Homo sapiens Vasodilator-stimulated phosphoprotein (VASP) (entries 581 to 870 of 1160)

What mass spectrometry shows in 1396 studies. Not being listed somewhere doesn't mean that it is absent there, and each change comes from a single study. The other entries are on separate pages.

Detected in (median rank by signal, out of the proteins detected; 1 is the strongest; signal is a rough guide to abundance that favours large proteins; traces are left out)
Huh7 cells (Homo sapiens with Severe acute respiratory syndrome coronavirus 2): rank 1700 of 5900 (2 studies, 1400 to 1900)
pancreatic islets: rank 1500 of 4700 (3 studies, 1300 to 2500)
exocrine pancreas: rank 1700 of 5800 (2 studies, 1300 to 2000)
stratum corneum: rank 1300 of 3500 (1 study)
NCI-H1975 cells: rank 2000 of 7900 (1 study)
cardiac organoids: rank 1600 of 5200 (2 studies, 980 to 2200)
triple-negative breast cancer cells: rank 1000 of 2300 (1 study)
placenta: rank 880 of 1600 (3 studies, 720 to 1300)
small airway: rank 1100 of 2600 (1 study)
RERF-LC-KJ cells: rank 1300 of 3300 (1 study)
SeAx cells: rank 1300 of 3500 (1 study)
ALL-SIL cells: rank 1300 of 3300 (1 study)
PEER cells: rank 1300 of 3400 (1 study)
cytotrophoblast progenitor cells: rank 1200 of 2900 (1 study)
T47D cells: rank 1500 of 4800 (7 studies, 1200 to 2400)
SK-N-SH cells (Homo sapiens with Japanese encephalitis virus): rank 1300 of 3200 (1 study)
breast: rank 1500 of 4200 (4 studies, 720 to 2400)
hepatic progenitor cells: rank 1300 of 3400 (1 study)
intestinal epithelial cell monolayers: rank 1700 of 5500 (1 study)
iPSC-derived cardiac cells: rank 1900 of 6800 (1 study)
kidney cortex: rank 1500 of 4600 (2 studies, 1200 to 1900)
pancreatic cancer cells: rank 1800 of 6300 (3 studies, 1300 to 2300)
nasal mucosa: rank 1400 of 4000 (1 study)
duodenum: rank 770 of 1200 (1 study)
cerebral organoids: rank 1800 of 6100 (7 studies, 1500 to 3200)
HepAD38 cells: rank 1500 of 4400 (1 study)
lung airway cells: rank 880 of 1500 (1 study)
transplanted colon organoids: rank 1600 of 4700 (1 study)
UPMM3 cells: rank 1300 of 3200 (1 study)
MDA-MB-435 cells: rank 1000 of 2000 (1 study)
brainstem organoids: rank 1300 of 3000 (1 study)
RS4;11 cells: rank 1800 of 5800 (1 study)
SK-N-SH cells (Homo sapiens with West Nile virus): rank 1300 of 3200 (1 study)
jejunal enteroids: rank 1900 of 6700 (1 study)
hematopoietic stem cells: rank 1400 of 3500 (1 study)
SUIT-2.028 cells: rank 980 of 1700 (1 study)
interventricular septum: rank 1700 of 5400 (1 study)
exocrine pancreas parenchyma: rank 1200 of 2500 (1 study)
bone marrow plasma cells: rank 1700 of 4900 (2 studies, 1400 to 1900)
H1792 cells: rank 1300 of 2900 (1 study)
aortic valve: rank 1500 of 3800 (1 study)
glioblastoma stem cells: rank 1400 of 3400 (1 study)
Jurkat cells: rank 1900 of 6400 (14 studies, middle half 1700 to 2700)
decidua: rank 1000 of 1900 (1 study)
Huh-7 Lunet cells: rank 1200 of 2700 (1 study)
A549 cells (Homo sapiens with Influenza A virus): rank 2000 of 7100 (4 studies, 720 to 3000)
RPMI-8226 cells: rank 1700 of 4900 (3 studies, 760 to 1900)
T-ALL cells: rank 2100 of 7500 (1 study)
left ventricle myocardium: rank 1300 of 2800 (1 study)
heart: rank 1600 of 4300 (2 studies, 1400 to 1800)
lymph node: rank 1100 of 2000 (1 study)
gingival fibroblasts (Homo sapiens with Human alphaherpesvirus 1): rank 1800 of 5200 (1 study)
iPSC-derived cardioids: rank 1700 of 4600 (1 study)
LN-229 cells: rank 1100 of 2000 (2 studies, 720 to 1500)
cultured breast cell line: rank 2100 of 6900 (1 study)
neuroepithelial stem cells: rank 1400 of 3200 (1 study)
heart left ventricle: rank 1800 of 5500 (3 studies, 1700 to 2600)
cervical squamous cell carcinoma cells: rank 2000 of 6300 (1 study)
OVCAR-8 cells: rank 1900 of 6000 (3 studies, 1400 to 2300)
iris: rank 1300 of 2800 (1 study)
H4 cells: rank 1800 of 5100 (1 study)
granulosa cells: rank 1700 of 4600 (3 studies, 1400 to 2400)
tumor pericytes: rank 1900 of 5600 (1 study)
N/TERT-1 keratinocytes: rank 2100 of 6900 (1 study)
SK-N-SH cells: rank 1400 of 3300 (1 study)
A673 cells: rank 1900 of 5900 (2 studies, 780 to 3100)
endometrium: rank 1600 of 4000 (1 study)
BEAS-2B cells: rank 1800 of 5100 (2 studies, 1200 to 2400)
QBI-293 cells: rank 2100 of 7000 (1 study)
MOLT-4 cells: rank 1900 of 5600 (2 studies, 1700 to 2100)
amniotic fluid cells: rank 1300 of 2700 (1 study)
colon organoids: rank 1500 of 3300 (3 studies, 1100 to 1500)
KCNR cells: rank 2400 of 8700 (1 study)
A1847 cells: rank 1700 of 4400 (1 study)
DKFZ-BT66 cells: rank 1900 of 5700 (1 study)
skin: rank 1500 of 3600 (8 studies, middle half 1200 to 1800)
SU.86.86 cells: rank 2300 of 7900 (1 study)
pluripotent stem cells: rank 1900 of 5600 (1 study)
visceral adipose tissue: rank 1300 of 2400 (2 studies, 1100 to 1400)
paraganglioma: rank 1500 of 3500 (1 study)
testis: rank 2000 of 5700 (1 study)
H292 cells: rank 1100 of 1700 (1 study)
P12-ICHIKAWA cells: rank 1500 of 3300 (1 study)
KYSE-270 cells: rank 2400 of 8300 (1 study)
adrenal gland: rank 2100 of 6300 (3 studies, 1800 to 2100)
meninges: rank 1400 of 3100 (1 study)
IGROV1 cells: rank 1900 of 5200 (1 study)
RT-112 cells: rank 1300 of 2600 (2 studies, 1100 to 1500)
Mast97 cells: rank 2400 of 8700 (1 study)
Merkel cell carcinoma xenograft tumor (Homo sapiens with Mus musculus): rank 2700 of 11000 (1 study)
AMO-1 cells: rank 1600 of 3900 (2 studies, 880 to 2400)
neural stem cells: rank 2400 of 8400 (2 studies, 1400 to 3500)
neural stem cell spheroids: rank 1400 of 2600 (1 study)
brain: rank 2000 of 5700 (2 studies, 1100 to 2900)
COR-L24 cells: rank 2500 of 8500 (1 study)
induced neurons: rank 2100 of 5900 (5 studies, 1100 to 2800)
SK-N-BE(2)-C cells: rank 1900 of 4700 (1 study)
blastocyst: rank 2100 of 5800 (1 study)
GSC456 glioblastoma stem cells: rank 2300 of 7000 (1 study)
MM.1S cells: rank 2100 of 5600 (8 studies, middle half 1400 to 2300)
olfactory mucosa: rank 1600 of 3300 (1 study)
Ramos cells: rank 1800 of 4500 (5 studies, 1200 to 2400)
HPB-ALL cells: rank 1600 of 3200 (1 study)
MAST109 cells: rank 2600 of 8700 (1 study)
brown adipocytes: rank 1500 of 3100 (1 study)
BT-474 cells: rank 2100 of 5800 (4 studies, 1700 to 2400)
hepatocyte spheroids: rank 1600 of 3200 (3 studies, 1500 to 1700)
SK-MEL-239 cells: rank 1900 of 4700 (1 study)
liver: rank 1900 of 4800 (17 studies, middle half 1700 to 2300)
NCI-H292 cells: rank 1300 of 2000 (1 study)
Huh7 cells (Homo sapiens with Dengue virus): rank 1200 of 1800 (1 study)
proximal tubular epithelial cells: rank 2200 of 6400 (1 study)
left ventricle: rank 2000 of 5000 (5 studies, 1500 to 2400)
neural progenitor cells: rank 2100 of 5700 (5 studies, 760 to 2900)
iPSC-derived midbrain progenitor cells: rank 2300 of 6700 (1 study)
GAMG cells: rank 2400 of 7000 (2 studies, 1900 to 2900)
nasal epithelium ALI culture (Homo sapiens with Severe acute respiratory syndrome coronavirus 2): rank 1900 of 4300 (1 study)
iPSC-derived neural cells: rank 2600 of 8300 (1 study)
SK-N-BE(2) cells: rank 2400 of 6800 (2 studies, 1700 to 3100)
HEK293A cells: rank 1900 of 4400 (1 study)
appendix: rank 1300 of 2000 (1 study)
kidney: rank 1700 of 3200 (7 studies, 630 to 3100)
Burkitt lymphoma tumor: rank 2000 of 4900 (1 study)
C1R cells: rank 1400 of 2200 (1 study)
esophageal epithelium: rank 1500 of 2500 (1 study)
SNU-423 cells: rank 2400 of 6600 (1 study)
C3A cells: rank 1700 of 3400 (1 study)
nasal epithelium ALI culture: rank 1900 of 4300 (1 study)
retinal pigment epithelium: rank 2500 of 7100 (1 study)
intrahepatic cholangiocarcinoma cell lines: rank 1500 of 2700 (1 study)
SH-SY5Y cells: rank 2600 of 7500 (12 studies, middle half 2400 to 3100)
Ishikawa cells: rank 2200 of 5400 (2 studies, 1900 to 2500)
ovary: rank 1800 of 3600 (2 studies, 1400 to 2200)
MFM223 and MDA-MB-231 cells: rank 2500 of 6900 (1 study)
BE(2)-C cells: rank 2200 of 5400 (2 studies, 2100 to 2300)
Ewing sarcoma xenograft tumors (Homo sapiens with Mus musculus): rank 2300 of 5600 (1 study)
adrenal medulla: rank 1500 of 2400 (1 study)
glioblastoma tumor: rank 1700 of 3100 (1 study)
293T cells (Homo sapiens with Severe acute respiratory syndrome coronavirus 2): rank 2700 of 7600 (1 study)
HSMM-C3 cells: rank 2000 of 4100 (1 study)
HEK293T cells (Homo sapiens with Severe acute respiratory syndrome coronavirus 2): rank 2300 of 5200 (1 study)
iPSC-derived neurons: rank 2600 of 6800 (6 studies, 1000 to 3200)
293T cells: rank 2700 of 7600 (1 study)
KM12SM cells: rank 2600 of 6700 (1 study)
CHLA-266 cells: rank 1700 of 2700 (1 study)
NB1 cells: rank 2900 of 8300 (2 studies, 2500 to 3300)
Expi293F cells: rank 1800 of 3400 (1 study)
mammary xenograft tumor (Homo sapiens with Mus musculus): rank 2900 of 8100 (1 study)
OVSAHO cells: rank 2200 of 5000 (1 study)
kidney tubulointerstitium: rank 2700 of 6800 (1 study)
iPSC-derived dopaminergic neurons: rank 3100 of 8800 (1 study)
anus: rank 1700 of 2600 (1 study)
craniopharyngioma: rank 2000 of 3600 (1 study)
hCMEC/D3 cells: rank 2500 of 5500 (2 studies, 880 to 4000)
HEK293T cells: rank 2500 of 5800 (32 studies, middle half 2100 to 3500)
HAP1 cells: rank 2800 of 7100 (10 studies, middle half 2400 to 3300)
NIH:OVCAR-3 cells: rank 2300 of 4900 (1 study)
EA.hy926 cells: rank 3000 of 7900 (2 studies, 2400 to 3600)
iPSC-derived podocytes: rank 2000 of 3400 (1 study)
fibroblasts (Homo sapiens with Human betaherpesvirus 5): rank 2800 of 6900 (1 study)
HEK293 cells: rank 2900 of 7000 (32 studies, middle half 2400 to 3600)
sperm: rank 2400 of 5000 (3 studies, 2100 to 5900)
myocardium: rank 2700 of 6000 (1 study)
iPSC-derived neuronal cells: rank 3000 of 7600 (1 study)
OMM2.3 cells: rank 2000 of 3300 (1 study)
KARPAS-45 cells: rank 2000 of 3400 (1 study)
primary hepatocytes: rank 2500 of 4900 (3 studies, 1100 to 3400)
kidney organoids: rank 2100 of 3500 (1 study)
OV231 cells: rank 3000 of 7200 (1 study)
right ventricle myocardium: rank 1800 of 2600 (1 study)
VCaP cells: rank 2800 of 6300 (2 studies, 2300 to 3400)
Flp-In T-REx 293 cells: rank 3300 of 8300 (1 study)
HFF cells infected with parasites (Toxoplasma gondii with Homo sapiens): rank 2300 of 4000 (1 study)
muscle-tendon tissue: rank 2000 of 3000 (1 study)
right atrial appendage: rank 2300 of 3900 (1 study)
diffuse intrinsic pontine glioma cells: rank 2100 of 3300 (1 study)
high-grade glioma: rank 2500 of 4600 (1 study)
NCI-H660 cells: rank 3600 of 9500 (1 study)
LNCaP AI cells: rank 3000 of 6700 (1 study)
PEO1 cells: rank 2900 of 6300 (1 study)
soleus muscle: rank 2500 of 4700 (2 studies, 1600 to 3400)
CaOV3 cells: rank 2600 of 5000 (1 study)
cultured adipocytes: rank 2900 of 6000 (1 study)
T-REx-293 cells: rank 3500 of 8900 (1 study)
skeletal muscle: rank 2100 of 3200 (3 studies, 1400 to 3500)
2-cell embryo: rank 3000 of 6100 (1 study)
Huh7 xenograft tumor (Homo sapiens with Mus musculus): rank 2500 of 4400 (1 study)
adipocytes: rank 2100 of 3000 (1 study)
KM12C cells: rank 3200 of 6800 (1 study)
iPSC-derived midbrain dopaminergic neurons: rank 3200 of 6800 (2 studies, 2700 to 3800)
NBL-S cells: rank 2500 of 3900 (1 study)
LUHMES cells: rank 2700 of 4700 (2 studies, 2500 to 3000)
patient-derived glioblastoma cells: rank 2500 of 4100 (1 study)
cardiac microtissue: rank 2300 of 3300 (1 study)
cerebral cortex: rank 3200 of 6200 (2 studies, 2800 to 3500)
double-positive cells: rank 3100 of 5800 (1 study)
HEK293 Flp-In cells: rank 3700 of 8400 (1 study)
stem cell-derived cardiomyocyte aggregates: rank 2600 of 4000 (1 study)
germinal vesicle oocytes: rank 3200 of 6000 (1 study)
SCaBER cells: rank 3000 of 5400 (1 study)
cortical organoids: rank 2900 of 4900 (2 studies, 2900 to 3000)
parietal cortex: rank 2500 of 3700 (1 study)
OVCAR-3 cells: rank 4000 of 8700 (2 studies, 3600 to 4400)
K029A cells: rank 3500 of 6600 (1 study)
pluripotent stem cell-derived neurons: rank 2800 of 4100 (1 study)
hepatocytes: rank 3200 of 5100 (3 studies, 2900 to 3200)
Flp-In 293 cells: rank 3900 of 7700 (1 study)
LNCaP cells: rank 3700 of 6700 (3 studies, 2500 to 4300)
neurons: rank 3500 of 5800 (1 study)
iPSC-derived retinal pigment epithelium: rank 4100 of 7600 (1 study)
hippocampus: rank 3400 of 5300 (1 study)
perirhinal cortex: rank 3300 of 4900 (1 study)
white matter: rank 3500 of 5200 (2 studies, 2300 to 4600)
LGG275 astrocytoma cells: rank 3500 of 5300 (1 study)
CA1 region of hippocampus: rank 3600 of 5300 (1 study)
differentiated neural progenitor cells: rank 4000 of 5900 (1 study)
D283 Med cells: rank 5500 of 9600 (1 study)
prefrontal cortex: rank 5300 of 8500 (1 study)

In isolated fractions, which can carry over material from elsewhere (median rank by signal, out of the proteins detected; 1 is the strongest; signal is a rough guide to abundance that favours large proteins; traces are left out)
platelets, secretome: rank 100 of 1900 (1 study)
wound fluid, peptide fraction (<30 kDa filtrate): rank 74 of 840 (1 study)
blood serum, peptide fraction: rank 31 of 140 (1 study)
neutrophils, cytosol: rank 92 of 980 (2 studies, 62 to 120)
platelets, extracellular vesicles: rank 110 of 810 (1 study)
MEG-01 cells, secretome: rank 180 of 2300 (1 study)
dental calculus, insoluble fraction (microbial community with Homo sapiens): rank 71 of 290 (1 study)
MDS-L cells, nucleus: rank 200 of 2400 (1 study)
UM-UC-3 cells, extracellular matrix: rank 110 of 650 (1 study)
aorta, heparin cation exchange peak: rank 220 of 1900 (1 study)
circulating angiogenic cells, culture medium: rank 170 of 1100 (1 study)
blood plasma, depleted of abundant proteins: rank 280 of 3000 (3 studies, 200 to 420)
neutrophils, neutrophil extracellular traps: rank 130 of 640 (1 study)
Capan-2 cells, culture medium: rank 130 of 560 (1 study)
leukocyte- and platelet-rich fibrin, culture medium: rank 170 of 900 (1 study)
brain microvascular endothelial cells, extracellular vesicles: rank 280 of 2200 (2 studies, 260 to 300)
MDA-MB-231 cells, extracellular vesicles: rank 280 of 2000 (1 study)
iPSC-derived cardiac fibroblast matrix, decellularized extracellular matrix: rank 480 of 5700 (1 study)
HL-60 cells, nucleus: rank 250 of 1600 (2 studies, 230 to 280)
MDA-MB-231 cells, nucleus: rank 430 of 4600 (1 study)
pancreatic cancer cell lines, culture medium: rank 410 of 4100 (1 study)
COLO 205 cells, extracellular vesicles: rank 300 of 2100 (1 study)
hemodialysis filter membrane eluate, eluate: rank 210 of 1000 (1 study)
seminal plasma, extracellular vesicles: rank 320 of 2200 (1 study)
placental mesenchymal stromal cells, extracellular vesicles: rank 210 of 880 (1 study)
MIA PaCa-2 cells, soluble fraction: rank 340 of 2000 (1 study)
BxPC-3 cells, culture medium: rank 390 of 2600 (1 study)
IMR-90 cells, soluble fraction: rank 650 of 7100 (1 study)
786-O cells, extracellular vesicles: rank 200 of 690 (1 study)
HT-29 cells, extracellular vesicles: rank 380 of 2300 (1 study)
HBEC34-KT cells, culture medium: rank 580 of 5000 (1 study)
blood plasma, extracellular vesicles: rank 290 of 1200 (6 studies, 150 to 420)
MDA-MB-231 cells, membranes: rank 560 of 4300 (1 study)
MCF-12F cells, mitochondria: rank 390 of 2100 (1 study)
HT-29 cells, culture medium: rank 400 of 2200 (1 study)
lung cancer cell lines, culture medium: rank 570 of 4100 (1 study)
aorta, whole extract: rank 400 of 2000 (1 study)
saliva, extracellular vesicles: rank 300 of 1100 (1 study)
HUVEC, culture medium: rank 500 of 3100 (1 study)
primary NK cells, extracellular vesicles: rank 380 of 1700 (1 study)
glioblastoma cells, mitochondria-associated membranes: rank 810 of 7500 (1 study)
engineered vascular tissue, ECM-enriched extract (guanidine): rank 840 of 7800 (1 study)
HCT116 cells, membranes: rank 600 of 3800 (1 study)
MIA PaCa-2 cells, culture medium: rank 490 of 2600 (2 studies, 320 to 660)
brain microvascular endothelial cells, culture medium: rank 400 of 1700 (1 study)
PLB-985 cells, extracellular vesicles (Homo sapiens with Aspergillus fumigatus): rank 380 of 1500 (1 study)
PLB-985 cells, extracellular vesicles: rank 380 of 1500 (1 study)
fibroblasts, organelles (Homo sapiens with Murine respirovirus): rank 800 of 6700 (1 study)
fibroblasts, organelles: rank 800 of 6700 (1 study)
iPSC-derived astrocytes, extracellular vesicles: rank 590 of 3600 (1 study)
JEG-3 cells, extracellular vesicles: rank 400 of 1600 (1 study)
cancer-associated fibroblasts, culture medium: rank 630 of 4100 (1 study)
Jurkat cells, extracellular vesicles: rank 670 of 4600 (1 study)
fibroblasts, nucleus: rank 840 of 6600 (1 study)
appendix, lysosome-enriched fraction: rank 480 of 2100 (1 study)
foreskin fibroblasts, cytoplasm: rank 800 of 5900 (1 study)
fibroblasts, nucleus (Homo sapiens with Murine respirovirus): rank 850 of 6600 (1 study)
MDA-MB-231 cells, mitochondria: rank 490 of 2100 (1 study)
stem cells from human exfoliated deciduous teeth, culture medium: rank 490 of 2100 (1 study)
LoVo cells, culture medium: rank 500 of 2100 (1 study)
MDA-MB-231 cells, cytosol: rank 720 of 4200 (1 study)
ascites, extracellular vesicles: rank 610 of 2900 (1 study)
JEG-3 cells, extracellular vesicles (Homo sapiens with Zika virus): rank 460 of 1600 (1 study)
COLO 205 cells, culture medium: rank 550 of 2200 (1 study)
iPSC-derived astrocytes, extracellular vesicles (Homo sapiens with JC polyomavirus): rank 710 of 3600 (1 study)
engineered vascular tissue, soluble extract: rank 1100 of 8100 (1 study)
PANC-1 cells, extracellular vesicles: rank 600 of 2500 (1 study)
PANC-1 cells, culture medium: rank 630 of 2800 (1 study)
colorectal cancer cell lines, culture medium: rank 770 of 4100 (1 study)
Caco-2 cells, membranes: rank 620 of 2600 (1 study)
LS1034 cells, culture medium: rank 930 of 5700 (1 study)
KG-1a cells, SMA-resistant membranes: rank 680 of 2700 (1 study)